# Drosophila melanogaster Iron-sulfur cluster assembly 1 homolog, mitochondrial (MagR) [Q8T3X9]

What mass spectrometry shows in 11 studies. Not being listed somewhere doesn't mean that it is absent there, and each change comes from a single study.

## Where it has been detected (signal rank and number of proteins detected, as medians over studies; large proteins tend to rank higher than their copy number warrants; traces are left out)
• whole body	no. 1800 of 4900 (2 studies, 1600 to 2000)
• larva	no. 1800 of 5000 (1 study)
• head	no. 1800 of 4600 (4 studies, 660 to 2500)
• flight muscle	no. 1300 of 2200 (1 study)
• testis	no. 3300 of 5700 (1 study)
• prepupa	no. 4500 of 6900 (1 study)

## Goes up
• fat body of third instar Drosophila melanogaster larvae | POLγ exonuclease-deficient mtDNA mutator vs tamas wild-type control | 2× (n=4)

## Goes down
• dissected guts of adult female Drosophila melanogaster | P. entomophila infection (16 h) vs uninfected | 2× (n=5)
• Drosophila S2R+ cells | Fl(2)d knockdown vs lacZ control knockdown | 1.6× (n=4)